**Ap2b1 (AP-2 complex subunit beta), Rattus norvegicus**

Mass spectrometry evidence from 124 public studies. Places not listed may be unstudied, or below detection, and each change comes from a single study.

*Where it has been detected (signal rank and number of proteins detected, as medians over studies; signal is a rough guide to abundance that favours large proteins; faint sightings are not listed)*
• neurointermediate lobe of pituitary — rank 54 of 7400 (2 studies, 44 to 64)
• medial amygdala — rank 65 of 4500 (1 study)
• neocortex — rank 64 of 3300 (1 study)
• lateral septum — rank 73 of 3800 (1 study)
• visual cortex — rank 55 of 1900 (1 study)
• frontal cortex — rank 100 of 5800 (2 studies, 44 to 160)
• hippocampus — rank 96 of 4000 (11 studies, middle half 70 to 130)
• cardiomyocyte-neuron co-culture — rank 94 of 2500 (1 study)
• nucleus accumbens — rank 160 of 5900 (2 studies, 150 to 170)
• medial prefrontal cortex — rank 170 of 4500 (1 study)
• brain — rank 150 of 3200 (9 studies, middle half 87 to 210)
• spermatids — rank 190 of 4200 (1 study)
• Sertoli cells — rank 200 of 4400 (1 study)
• spermatocytes — rank 210 of 4300 (1 study)
• INS-1E cells — rank 250 of 6300 (2 studies, 130 to 380)
• cortical neurons — rank 200 of 3300 (2 studies, 130 to 260)
• oligodendrocyte precursor cells — rank 230 of 3400 (1 study)
• cerebellum molecular layer — rank 290 of 5100 (1 study)
• INS-1 832/13 cells — rank 230 of 3200 (1 study)
• biotube graft — rank 170 of 1600 (1 study)
• cerebral cortex — rank 290 of 3900 (1 study)
• R28 cells — rank 310 of 4200 (1 study)
• cultured neuronal cells — rank 370 of 6300 (1 study)
• cerebellar white matter — rank 340 of 4900 (1 study)
• astrocytes — rank 230 of 2200 (2 studies, 180 to 280)
• RCS cells — rank 300 of 3400 (1 study)
• left atrium — rank 410 of 5600 (1 study)
• right atrium — rank 450 of 5700 (1 study)
• trigeminal ganglion — rank 420 of 4800 (1 study)
• bone marrow mesenchymal stromal cells — rank 540 of 7300 (1 study)
• spinal cord — rank 480 of 5500 (4 studies, 320 to 980)
• cardiac fibroblasts — rank 340 of 2800 (1 study)
• testis — rank 380 of 3000 (4 studies, 290 to 440)
• PC12 cells — rank 420 of 3600 (3 studies, 320 to 760)
• lung — rank 530 of 5100 (3 studies, 410 to 590)
• primitive heart tube — rank 650 of 7100 (1 study)
• spinal dorsal horn — rank 320 of 1700 (1 study)
• heart primordium — rank 690 of 7200 (1 study)
• INS-1 cells — rank 590 of 5000 (1 study)
• heart ventricle — rank 390 of 2100 (1 study)
• prostate — rank 540 of 3900 (1 study)
• left ventricle — rank 640 of 5400 (1 study)
• skin — rank 240 of 780 (1 study)
• ovary — rank 440 of 2400 (1 study)
• NR8383 cells — rank 560 of 3700 (2 studies, 480 to 640)
• thymus — rank 580 of 3800 (1 study)
• right ventricle — rank 550 of 3200 (2 studies, 510 to 600)
• cardiomyocytes — rank 610 of 3500 (4 studies, 360 to 1100)
• glomerulus — rank 810 of 6200 (1 study)
• kidney — rank 700 of 4000 (6 studies, 640 to 920)
• submandibular gland — rank 770 of 4700 (1 study)
• liver microtissues — rank 350 of 880 (1 study)
• cochlea — rank 530 of 2000 (1 study)
• NR8383 macrophages — rank 440 of 1300 (1 study)
• C6 cells — rank 410 of 1100 (2 studies, 380 to 430)
• colon — rank 540 of 1800 (1 study)
• retina — rank 360 of 690 (1 study)
• heart left ventricle — rank 800 of 3300 (4 studies, 380 to 1300)
• atrial cardiomyocytes — rank 920 of 4400 (1 study)
• spleen — rank 780 of 2600 (1 study)
• liver — rank 880 of 3300 (13 studies, middle half 760 to 1000)
• kidney tubules — rank 1200 of 5900 (1 study)
• blood — rank 620 of 1400 (1 study)
• skeletal muscle — rank 960 of 2600 (2 studies, 910 to 1000)
• heart — rank 1100 of 3100 (12 studies, middle half 1000 to 1100)
• cerebrospinal fluid — rank 620 of 990 (1 study)
• urine — rank 960 of 1900 (1 study)
• ependymal cells — rank 800 of 1100 (1 study)
• primary hepatocytes — rank 1200 of 2200 (1 study)

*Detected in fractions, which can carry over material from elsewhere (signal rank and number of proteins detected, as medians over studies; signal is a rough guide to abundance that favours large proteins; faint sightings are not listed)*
• cultured neurons, membranes — rank 18 of 2300 (1 study)
• frontal cortex, synaptosomes — rank 36 of 6700 (1 study)
• brain, synaptic vesicles — rank 22 of 2300 (2 studies, 12 to 31)
• prefrontal cortex, synaptosomes — rank 28 of 1800 (1 study)
• prefrontal cortex, cytosol — rank 37 of 1200 (2 studies)
• hippocampus, synaptoneurosomes — rank 74 of 3800 (1 study)
• striatum, membranes — rank 61 of 2400 (1 study)
• hippocampus, synaptosomes — rank 61 of 2100 (1 study)
• prefrontal cortex, non-synaptic mitochondria — rank 44 of 960 (1 study)
• INS-1E cells, nucleus — rank 190 of 9300 (1 study)
• prefrontal cortex, synaptosol — rank 66 of 850 (1 study)
• cultured neuronal cells, culture medium — rank 220 of 2900 (1 study)
• right ventricle, mitochondria — rank 230 of 2500 (1 study)
• INS-1E cells, membranes — rank 480 of 9300 (1 study)
• INS-1E cells, cytoplasm — rank 420 of 6800 (1 study)
• spermatids, manchette — rank 210 of 1700 (1 study)
• PC12 cells, culture medium — rank 250 of 1600 (2 studies, 240 to 270)
• L6 myoblasts, membranes — rank 640 of 6200 (1 study)
• liver, microsomes — rank 660 of 5400 (1 study)
• cardiomyocytes, membranes and myofilaments — rank 350 of 1500 (1 study)

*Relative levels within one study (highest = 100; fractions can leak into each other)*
• brain 100, testis 30, lung 24, kidney 16, down to heart 7
• testis 100, lung 79, kidney 72, skeletal muscle 36
• brain 100, testis 49, kidney 32, liver 20
• fractions of INS-1E cells: nucleus 100, cytoplasm 37, whole 31, membranes 23

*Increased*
• spontaneously hypertensive vs normotensive Wistar Kyoto rats at 30 weeks — cerebral arteries of spontaneously hypertensive rats vs cerebral arteries of Wistar Kyoto rats — 2.9x (n=4)
• myocardial infarction vs sham operation, 15 days after operation — heart tissue of rats — 2.5x (n=3)

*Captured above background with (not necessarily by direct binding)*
• AKAP2 immunoprecipitation vs control IgG — anti-AKAP2 immunoprecipitations from primary rat cardiac fibroblasts — quantified only in AKAP2 IP (n=3)

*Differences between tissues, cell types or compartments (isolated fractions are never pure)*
• synaptic vesicle fraction vs synaptosome fraction — Rattus norvegicus brain — 18x higher (n=3)
• brain vs liver — Rattus norvegicus — 4.7x higher (n=3)
• C6 glioma cells vs astrocytes — Rattus norvegicus — 2.1x lower (n=11)
• defect callus with scaffold vs contralateral bone, diabetic rats, 21 days — femoral bone tissue of rats — 1.4x lower (n=4)
• membrane fraction vs total lysate — Rattus norvegicus INS-1E cells — 1.5x lower (n=3)
• nucleus vs total lysate — Rattus norvegicus INS-1E cells — 3.1x higher (n=3)
• tubules vs glomeruli, after ex vivo perifusion — Rattus norvegicus — 1.6x lower (n=3)
• left atrium vs left ventricle — heart tissue of rats — 1.5x higher (n=3)
• liver vs brain — Rattus norvegicus — 9.7x lower (n=8, technical repeats)
• skeletal muscle vs liver, both fresh frozen — Rattus norvegicus — 2.3x lower (n=4)
• leg muscle vs kidney — Rattus norvegicus — 1.8x lower (n=4)
• testis vs liver, both fresh frozen — Rattus norvegicus — 2.9x higher (n=4)
• testis vs liver — Rattus norvegicus — 2.1x higher (n=3)